# Protein composition of cytoplasmic ribosomes from immortalized human mammary epithelial cells (1 to 441 of 883)

Primary human mammary epithelial cells were immortalized with hTERT, and one derived line stably overexpresses mouse ZEB1, a transcription factor that drives epithelial–mesenchymal transition. Cytoplasmic ribosomes were pelleted through a high-salt sucrose cushion after nuclei and mitochondria were removed. The proteins in these pellets were identified and quantified by label-free mass spectrometry, with both cell lines pooled here.

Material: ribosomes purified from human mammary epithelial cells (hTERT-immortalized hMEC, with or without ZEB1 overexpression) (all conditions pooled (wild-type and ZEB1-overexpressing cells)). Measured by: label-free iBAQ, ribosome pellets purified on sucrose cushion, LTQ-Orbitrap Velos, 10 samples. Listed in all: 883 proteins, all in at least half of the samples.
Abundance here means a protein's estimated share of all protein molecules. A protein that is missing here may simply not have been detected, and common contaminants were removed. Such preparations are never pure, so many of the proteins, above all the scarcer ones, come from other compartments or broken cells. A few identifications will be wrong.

symbol,amount (ppm),seen_in,usual_location
RPLP2,45000,10/10,
RPL7,29000,10/10,cytoplasm
RPL7A,28000,10/10,cytoplasm
RPL18,28000,10/10,cytoplasm and cytosol
RPL27,28000,10/10,cytoplasm and cytosol
RPS20,26000,10/10,cytoplasm
RPL5,22000,10/10,cytoplasm and nucleus
RPL14,21000,10/10,cytoplasm
RPS8,20000,10/10,cytoplasm and membrane
RPL13,19000,10/10,cytoplasm
RPSA,19000,10/10,cell membrane and cytoplasm
RPS14,19000,10/10,cytoplasm and nucleus
RPL6,19000,10/10,cytoplasm and cytosol
RPS18,19000,10/10,cytoplasm
RPL23A,19000,10/10,cytoplasm and nucleus
RPL10A,17000,10/10,cytoplasm
RPL12,17000,10/10,cytoplasm
RPL22,17000,10/10,cytoplasm
RPS16,16000,10/10,cytoplasm and nucleus
RPL17,15000,10/10,cytoplasm
RPL38,15000,10/10,cytoplasm
RPS3,15000,10/10,cytoplasm and nucleus
RPL30,14000,10/10,cytoplasm
RPS9,14000,10/10,cytoplasm and nucleus
RPL4,14000,10/10,cytoplasm
RPS6,14000,10/10,cytoplasm and nucleus
RPLP0/RPLP0P6,14000,10/10,nucleus and cytoplasm
RPL13A,14000,10/10,cytoplasm
RPL35,14000,10/10,cytoplasm
RACK1,12000,10/10,cell membrane and cytoplasm
RPS13,12000,10/10,cytoplasm and nucleus
RPL21,12000,10/10,cytoplasm and cytosol
RPL27A,12000,10/10,cytoplasm
RPS25,12000,10/10,cytoplasm
RPL15,11000,10/10,cytoplasm
RPS15A,11000,10/10,cytoplasm and nucleus
RPL22L1,11000,10/10,
RPL36,11000,10/10,cytoplasm and cytosol
RPL26L1/RPL26,11000,10/10,
RPL31,10000,10/10,cytoplasm
RPL11,10000,10/10,nucleus and nucleolus
RPL3,10000,10/10,nucleus and nucleolus
RPL34,9600,10/10,cytoplasm and cytosol
RPS19,9500,10/10,cytoplasm and nucleus
RPL23,9300,10/10,cytoplasm
RPL24,9200,10/10,cytoplasm
RPL8,9200,10/10,cytoplasm
RPS24,8700,10/10,cytoplasm and nucleus
RPS4X,8700,10/10,cytoplasm and nucleus
RPS21,8600,10/10,cytoplasm and cytosol
RPL35A,8500,10/10,cytoplasm
RPS26/RPS26P11,8400,10/10,cytoplasm and cytosol
RPS12,8400,10/10,cytoplasm and nucleus
RPL9,8300,10/10,cytoplasm
RPS2,8200,10/10,cytoplasm and nucleus
RPS17,8100,10/10,cytoplasm and nucleus
RPS3A,8000,10/10,cytoplasm and nucleus
RPS28,7300,10/10,cytoplasm and cytosol
RPS11,7100,10/10,cytoplasm and nucleus
RPS27,7100,10/10,cytoplasm and nucleus
RPL10,7000,10/10,cytoplasm
RPL32,6200,10/10,cytoplasm
RPL18A,6200,10/10,cytoplasm
RPL29,5800,10/10,cytoplasm
RPS7,5400,10/10,cytoplasm and cytoskeleton
RPLP1,5300,10/10,
RPS5,4900,10/10,cytoplasm and nucleus
RPS29,4600,10/10,cytoplasm and cytosol
RPL28,4600,10/10,cytoplasm
RPS10/RPS10P5,4500,10/10,cytoplasm and nucleus
RPS27A/UBA52/UBB/…,4400,10/10,cytoplasm and nucleus
RPL19,4400,10/10,cytoplasm
PABPC1,4300,10/10,cytoplasm and stress granule
RPL37A,3600,10/10,cytoplasm
RPS23,3400,10/10,cytoplasm and cytosol
YBX1,2400,10/10,cytoplasm and nucleus
EIF6,2200,10/10,cytoplasm and nucleus
MYL6,2200,10/10,
RPS27L,2100,10/10,
MVP,2000,10/10,cytoplasm and nucleus
RPL36AL/RPL36A,1900,10/10,cytoplasm
MYL12B,1400,10/10,
MYH9,1400,10/10,cytoplasm and cytoskeleton
PABPC4,1000,10/10,cytoplasm
FUS,1000,10/10,nucleus
RPS15,580,10/10,cytoplasm
EIF4A3,580,10/10,nucleus and cytoplasm
HSPA8,560,10/10,cytoplasm and melanosome
CAVIN1,560,10/10,membrane and caveola
MRPL12,560,10/10,mitochondrion
DDX17,520,10/10,nucleus and nucleolus
HSPA5,500,10/10,endoplasmic reticulum and melanosome
HNRNPK,370,10/10,cytoplasm and nucleus
ANXA2/ANXA2P2,330,10/10,secreted and extracellular space
SFPQ,330,10/10,nucleus and cytoplasm
SEC61A1,330,10/10,endoplasmic reticulum
MRPL14,290,10/10,mitochondrion
UPF1,290,10/10,cytoplasm and p-body
GYS1,280,10/10,
MAGOH,280,10/10,nucleus and cytoplasm
SEC61B,260,10/10,endoplasmic reticulum
FTH1,260,10/10,cytoplasm and lysosome
EEF1A1P5/EEF1A1/EEF1A2,250,10/10,cytoplasm
ZNF622,240,10/10,cytoplasm and nucleus
MRPL41,240,10/10,mitochondrion
NONO,230,10/10,nucleus and nucleolus
RBM8A,230,10/10,nucleus and cytoplasm
IGF2BP3,220,10/10,nucleus and cytoplasm
SNRPD3,220,10/10,cytoplasm and cytosol
MRPL22,220,10/10,mitochondrion
NCL,210,10/10,nucleus and nucleolus
FN1,210,10/10,secreted and extracellular space
MRPL11,200,10/10,mitochondrion
MRPL13,200,10/10,mitochondrion
HNRNPH1,200,10/10,nucleus and nucleoplasm
HNRNPC/HNRNPCL4/HNRNPCL1/…,200,10/10,nucleus
MOV10,200,10/10,cytoplasm and p-body
MRPL9,190,10/10,mitochondrion
MRPL43,190,10/10,mitochondrion
MRPL27,190,10/10,mitochondrion
MRPL16,180,10/10,mitochondrion
TUBA1C,180,10/10,cytoplasm and cytoskeleton
TGM2,180,10/10,cytoplasm and cytosol
MRPL4,180,10/10,mitochondrion
DDX3X/DDX3Y,180,10/10,cell membrane and nucleus
MRPL1,170,10/10,mitochondrion
MRPL18,160,10/10,mitochondrion
SSBP1,160,10/10,mitochondrion
MRPL49,160,10/10,mitochondrion
G3BP1,160,10/10,cytoplasm and cytosol
RRBP1,160,10/10,endoplasmic reticulum
ILF2,160,10/10,nucleus and nucleolus
TUBB,150,10/10,cytoplasm and cytoskeleton
VDAC1,150,10/10,mitochondrion and cell membrane
MRPL38,150,10/10,mitochondrion
HNRNPM,150,10/10,nucleus and nucleolus
HNRNPUL1,150,10/10,nucleus
ILF3,150,10/10,nucleus and nucleolus
MRPL44,150,10/10,mitochondrion
MRPL33,140,10/10,mitochondrion
YBX3,140,10/10,cytoplasm and nucleus
H4C1,140,10/10,nucleus and chromosome
MRPL48,140,10/10,mitochondrion
MRPL28,140,10/10,mitochondrion
CAPRIN1,140,10/10,cytoplasm and cytoplasmic ribonucleoprotein granule
HNRNPU,140,10/10,nucleus and chromosome
SNRPD1,140,10/10,cytoplasm and cytosol
HNRNPA1/HNRNPA1L2,140,10/10,nucleus and cytoplasm
MRPL24,130,10/10,mitochondrion
MRPL23,130,10/10,mitochondrion
NMD3,130,10/10,cytoplasm and nucleus
BAG2,130,10/10,
MRPL19,130,10/10,mitochondrion
MRPL50,130,10/10,mitochondrion
SERBP1,120,10/10,cytoplasm and nucleus
NACA,120,10/10,cytoplasm and nucleus
MYO1B,120,10/10,
MRPL42,120,10/10,mitochondrion
MRPL53,120,10/10,mitochondrion
SNRPE,120,10/10,cytoplasm and cytosol
LRRC59,120,10/10,microsome membrane and endoplasmic reticulum
IGF2BP2,120,10/10,nucleus and cytoplasm
MRPL15,120,10/10,mitochondrion
MRPL37,120,10/10,mitochondrion
HNRNPF,120,10/10,nucleus and nucleoplasm
MRPL2,120,10/10,mitochondrion
UFM1,120,10/10,nucleus and cytoplasm
VDAC2,110,10/10,mitochondrion and membrane
MRPS30,110,10/10,mitochondrion
PCBP2,110,10/10,nucleus and cytoplasm
DLST,110,10/10,mitochondrion and nucleus
MRPL58,110,10/10,mitochondrion
SEC61G,110,10/10,endoplasmic reticulum
MRPL21,110,10/10,mitochondrion
PARP4,100,10/10,cytoplasm and nucleus
MRPL46,100,10/10,mitochondrion
MRPS17,98,10/10,mitochondrion
MRPL17,98,10/10,mitochondrion
ATP5F1B,97,10/10,mitochondrion
EIF3L,94,10/10,cytoplasm
SNRPD2,93,10/10,cytoplasm and cytosol
MRPL39,89,10/10,mitochondrion
DDX5,89,10/10,nucleus and nucleolus
H2BC13/H2BC14/H2BC15/…,89,10/10,nucleus and chromosome
MRPS21,89,10/10,mitochondrion
ATP5F1A,89,10/10,mitochondrion and cell membrane
S100A11,85,10/10,cytoplasm and nucleus
MRPS23,85,10/10,mitochondrion
EIF3F,85,10/10,cytoplasm
ACOT9,84,10/10,mitochondrion
MRTO4,82,10/10,nucleus and nucleolus
CALM1,82,10/10,
MRPL3,81,10/10,mitochondrion
CYCS,81,10/10,mitochondrion
GYG1,81,10/10,cytoplasm and nucleus
MRPS25,79,10/10,mitochondrion
MRPL32,79,10/10,mitochondrion
KHDRBS1,78,10/10,nucleus and cytoplasm
EWSR1,78,10/10,nucleus and cytoplasm
HNRNPD,77,10/10,nucleus and cytoplasm
HSPA1B/HSPA1A,75,10/10,cytoplasm and cytoskeleton
MRPL54,75,10/10,mitochondrion
GPRC5A,75,6/10,cell membrane and cytoplasmic vesicle membrane
MRPL20,75,10/10,mitochondrion
EIF3E,74,10/10,cytoplasm and nucleus
LARP1,74,10/10,cytoplasm and cytoplasmic granule
RAB6A/RAB6B,72,10/10,Golgi and cytoplasmic vesicle
GADD45GIP1,72,10/10,mitochondrion and nucleus
RAB1B/RAB1C,71,10/10,cytoplasm and membrane
CAPZA1,71,10/10,cytoplasm and cytoskeleton
ELAVL2/ELAVL4,69,10/10,
MRPL47,67,10/10,mitochondrion
MRPS7,66,10/10,mitochondrion
CKAP4,64,10/10,endoplasmic reticulum and cell membrane
RBMS2,64,10/10,nucleus
ARPC4,63,10/10,cytoplasm and cytoskeleton
LSG1,62,10/10,cytoplasm and endoplasmic reticulum
CAV1,62,10/10,Golgi and cell membrane
MRPL40,62,10/10,mitochondrion
RTCB,61,10/10,nucleus and cytoplasm
MRPS22,59,10/10,mitochondrion
SRSF5,59,10/10,nucleus
APOBEC3F,58,10/10,cytoplasm and p-body
SSR4,57,10/10,endoplasmic reticulum
CCT3,57,10/10,cytoplasm
MRPS34,56,10/10,mitochondrion
HNRNPA2B1,56,10/10,nucleus and nucleoplasm
HSPD1,56,10/10,mitochondrion
EIF3M,56,10/10,cytoplasm
EIF4G1,55,10/10,cytoplasm and nucleus
DAP3,55,10/10,mitochondrion
G3BP2,55,10/10,cytoplasm and stress granule
PLP2,55,10/10,membrane
GTPBP4,55,10/10,nucleus and nucleolus
S100P,53,5/10,nucleus and cytoplasm
LAMB3,53,10/10,secreted and extracellular space
PTBP1,52,10/10,nucleus
DAD1,52,10/10,endoplasmic reticulum
LAMC2,52,10/10,secreted and extracellular space
RBMS1/RBMS3,51,10/10,nucleus
SLC3A2,50,10/10,apical cell membrane and cell membrane
STAU1,50,10/10,cytoplasm and rough endoplasmic reticulum
EIF3A,50,10/10,cytoplasm
GSN,50,10/10,cytoplasm and cytoskeleton
HSP90AB1,50,10/10,cytoplasm and melanosome
EIF3K,50,10/10,nucleus and cytoplasm
LARP4,50,10/10,cytoplasm and stress granule
NCBP1,49,10/10,nucleus and cytoplasm
MGST1,49,10/10,endoplasmic reticulum and mitochondrion
YWHAZ,48,10/10,cytoplasm and melanosome
MRPS27,47,10/10,cytoplasm and mitochondrion
CCT7,47,10/10,cytoplasm
MRPL10,46,10/10,mitochondrion
HNRNPA3,46,10/10,nucleus
MRPS33,46,10/10,mitochondrion
SRSF7,45,10/10,nucleus and cytoplasm
EIF3B,45,10/10,cytoplasm and stress granule
MRPS16,45,10/10,mitochondrion
FAM120A,45,10/10,cytoplasm and cell membrane
HMGB1/HMGB1P1,44,9/10,nucleus and chromosome
DUSP12,44,10/10,nucleus and cytoplasm
HSPA9,44,10/10,mitochondrion and nucleus
CCT6A,44,10/10,cytoplasm
MRPS14,43,10/10,mitochondrion
RPN2,43,10/10,endoplasmic reticulum
SHFL,43,10/10,cytoplasm and nucleus
C1QBP,43,10/10,mitochondrion and nucleus
MYH14,43,10/10,
PURA,43,10/10,nucleus
MRPS18A,43,10/10,mitochondrion
EIF3C/EIF3CL,42,10/10,cytoplasm
MRPS18B,42,10/10,mitochondrion
MRPL45,41,10/10,mitochondrion
UBAP2L,41,10/10,nucleus and chromosome
BUB3,40,10/10,nucleus and chromosome
SHMT2,40,10/10,mitochondrion and cytoplasm
SRSF3,40,10/10,nucleus and cytoplasm
CFL1,39,10/10,nucleus and cytoplasm
CCT2,39,10/10,cytoplasm
BANF1,39,10/10,nucleus and chromosome
SYNCRIP,39,10/10,cytoplasm and microsome
CCT8,39,10/10,cytoplasm and cytoskeleton
DAZAP1,38,10/10,cytoplasm and nucleus
ANXA1,38,10/10,nucleus and cytoplasm
SEC13,37,10/10,cytoplasmic vesicle and copii-coated vesicle membrane
MYO1C,37,10/10,cytoplasm and nucleus
PKM,36,10/10,cytoplasm and nucleus
EEF1G,36,10/10,
ACTR2,36,10/10,cytoplasm and cytoskeleton
SNRPF,35,10/10,cytoplasm and cytosol
EIF4E,35,10/10,cytoplasm and p-body
BAIAP2,34,10/10,cytoplasm and membrane
TUBB4B,34,10/10,cytoplasm and cytoskeleton
HDLBP,34,10/10,cytoplasm and nucleus
LSM12,33,10/10,cytoplasm
SMN1,33,10/10,nucleus and gem
TCP1,32,10/10,cytoplasm and cytosol
MYL1/MYL3,32,10/10,
MRPS26,32,10/10,mitochondrion
LACTB,32,10/10,mitochondrion
PCBP1,32,10/10,nucleus and cytoplasm
PSPC1,31,10/10,nucleus and nucleolus
RBM14,30,10/10,nucleus and nucleolus
LAMA3,30,10/10,secreted and extracellular space
IFI16,29,10/10,nucleus and cytoplasm
FUBP3,29,10/10,nucleus
GAPDH,29,10/10,cytoplasm and cytosol
AGO2,29,10/10,cytoplasm and p-body
RPN1,29,10/10,endoplasmic reticulum and melanosome
RAB11A/RAB11B,29,10/10,cell membrane and endosome membrane
MIEF1,28,10/10,mitochondrion
EEF1D,28,10/10,nucleus
ATP5PO,28,10/10,mitochondrion
DLAT,28,10/10,mitochondrion
CCT4,28,10/10,cytoplasm and melanosome
OGDH,28,10/10,mitochondrion and nucleus
DDX6,28,10/10,cytoplasm and p-body
LGALS3BP,27,10/10,secreted and extracellular space
PTCD3,27,10/10,mitochondrion
EIF3H,27,10/10,cytoplasm
PDCD6,27,10/10,endoplasmic reticulum and cytoplasmic vesicle
SGPL1,26,10/10,endoplasmic reticulum
CAPZB,26,9/10,cytoplasm and cytoskeleton
MRPS24,26,9/10,mitochondrion
MRPS28,26,10/10,mitochondrion
EIF3I,26,10/10,cytoplasm
PFN1,25,10/10,cytoplasm and cytoskeleton
RTRAF,25,10/10,nucleus and cytoplasm
EIF3G,25,10/10,cytoplasm and nucleus
EIF4A1/EIF4A2,25,10/10,cytoplasm and perinuclear region
NUDT21,25,10/10,nucleus and cytoplasm
SERPINE1,25,10/10,secreted
DDX1,25,10/10,nucleus and cytoplasm
EIF3D,25,10/10,cytoplasm
NPM1,24,10/10,nucleus and nucleolus
CTNND1,24,10/10,cell junction and adherens junction
ATP2A2,24,10/10,endoplasmic reticulum and sarcoplasmic reticulum membrane
DLD,24,10/10,mitochondrion and nucleus
MTHFD1L,24,10/10,mitochondrion
TUFM,24,10/10,mitochondrion
DARS1,24,10/10,cytoplasm and cytosol
MRPL55,24,10/10,mitochondrion
PPIB,23,10/10,virion and endoplasmic reticulum
VDAC3,23,10/10,mitochondrion and membrane
RAB7A,23,10/10,cytoplasmic vesicle and phagosome membrane
EIF2S3/EIF2S3B,23,10/10,cytoplasm and cytosol
PRDX5,23,10/10,mitochondrion and cytoplasm
MRPS35,23,10/10,mitochondrion
EDF1,23,9/10,cytoplasm and nucleus
GRWD1,22,10/10,nucleus and nucleolus
THBS1,22,10/10,secreted and cell surface
ZCCHC3,21,10/10,cytoplasm
SLC25A6,21,10/10,mitochondrion and membrane
VIM,21,9/10,cytoplasm and cytoskeleton
SNRNP70,21,10/10,nucleus and nucleoplasm
ATP5PD,21,10/10,mitochondrion
TARDBP,20,10/10,nucleus and cytoplasm
HSPE1,20,10/10,mitochondrion
NAP1L1,20,10/10,nucleus and melanosome
SLC7A5,20,10/10,apical cell membrane and cell membrane
STRAP,20,10/10,cytoplasm and nucleus
CANX,20,10/10,endoplasmic reticulum and mitochondrion
STOM,20,10/10,cell membrane and cytoplasm
MRPS11,20,10/10,mitochondrion
ATP1A1,20,10/10,cell membrane and basolateral cell membrane
SPATS2L,20,9/10,cytoplasm and nucleus
SQOR,20,10/10,mitochondrion
MYH10,20,10/10,cell projection and lamellipodium
DDOST,19,10/10,endoplasmic reticulum
EEF2,19,10/10,cytoplasm and nucleus
TCERG1,19,10/10,nucleus
CAVIN3,19,10/10,cytoplasm and membrane
RAB5C/RAB5B/RAB5A,19,10/10,cell membrane and early endosome membrane
MATR3,19,10/10,nucleus
RBMX,19,10/10,nucleus
DHX36,19,10/10,nucleus and cytoplasm
PSMB6,18,8/10,cytoplasm and nucleus
EIF2S1,18,10/10,cytoplasm and stress granule
BTF3,18,10/10,cytoplasm and nucleus
COLGALT1,18,10/10,endoplasmic reticulum
MMP1,18,9/10,secreted and extracellular space
RAB2A/RAB2B,18,10/10,endoplasmic reticulum and melanosome
ATP5MG,18,8/10,mitochondrion
KARS1,17,10/10,cytoplasm and cytosol
HNRNPH2,17,10/10,nucleus and nucleoplasm
DHX9,17,10/10,nucleus and nucleoplasm
CYB5R3,17,10/10,endoplasmic reticulum and mitochondrion
MRPS31,17,10/10,mitochondrion
YWHAE,17,10/10,nucleus and cytoplasm
PHB1,17,10/10,mitochondrion and nucleus
CCT5,16,10/10,cytoplasm and cytoskeleton
MRPS10,16,10/10,mitochondrion
TFG,16,9/10,endoplasmic reticulum
EMC2,16,10/10,endoplasmic reticulum
APMAP,16,10/10,membrane
EMD,16,10/10,nucleus
FAM98A,16,10/10,
TMED9,16,10/10,endoplasmic reticulum and Golgi
MRPS9,16,10/10,mitochondrion
ARL6IP5,16,10/10,endoplasmic reticulum and cell membrane
PARP1,16,10/10,chromosome and nucleus
KRT8,16,10/10,cytoplasm and nucleus
HSD17B4,15,10/10,peroxisome
CASC3,15,10/10,cytoplasm and perinuclear region
EEF1E1,15,10/10,cytoplasm and cytosol
MTDH,15,10/10,endoplasmic reticulum and nucleus
HADHA,15,10/10,mitochondrion
TRAM1,15,10/10,endoplasmic reticulum
MYADM,15,10/10,membrane
PPIA,15,10/10,cytoplasm and secreted
PUM1,15,10/10,cytoplasm and p-body
SKIC8,15,10/10,nucleus and cytoplasm
CLTC,15,10/10,cytoplasmic vesicle membrane and membrane
ARPC3,15,10/10,cytoplasm and cytoskeleton
SLC25A3,15,8/10,mitochondrion
YWHAB,14,10/10,cytoplasm and melanosome
P4HB,14,10/10,endoplasmic reticulum and melanosome
YTHDF2,14,10/10,cytoplasm and cytosol
TUBA4A,14,10/10,cytoplasm and cytoskeleton
DNAJA1,14,10/10,membrane and cytoplasm
DHX30,14,10/10,cytoplasm and mitochondrion
CAPNS1,14,10/10,cytoplasm and cell membrane
ACTR3,13,10/10,cytoplasm and cytoskeleton
RUVBL2,13,10/10,nucleus and nucleoplasm
TPP2,13,9/10,cytoplasm and nucleus
EEF1B2,13,10/10,
CSNK1A1,13,10/10,cytoplasm and cytoskeleton
GTPBP10,13,10/10,nucleus and nucleolus
MALSU1,13,10/10,mitochondrion
CHLSN,13,8/10,secreted
SRP14,13,10/10,cytoplasm
U2AF2,13,10/10,nucleus
KRT7,13,10/10,cytoplasm
CPSF7,13,10/10,nucleus and cytoplasm
RALY,13,10/10,nucleus
SLC25A5,12,10/10,mitochondrion and membrane
TMED10,12,10/10,endoplasmic reticulum and Golgi
PRPF19,12,10/10,nucleus and nucleoplasm
ASPH,12,10/10,endoplasmic reticulum and sarcoplasmic reticulum membrane
ATP5PB,12,9/10,mitochondrion
ERLIN2,12,9/10,endoplasmic reticulum

Core proteins of the small and large ribosomal subunits fill the top of the list, together with RACK1, which sits on the small subunit. The stalk protein P2 ranks highest, which fits the two copies each of P1 and P2 in each ribosome's stalk. The paralog eL22-like (RPL22L1) is also detected, while the mitochondrial ribosomal proteins mL42 and uL29m and several non-ribosomal proteins appear at trace levels. Values are each protein's share of the total iBAQ signal, not absolute amounts.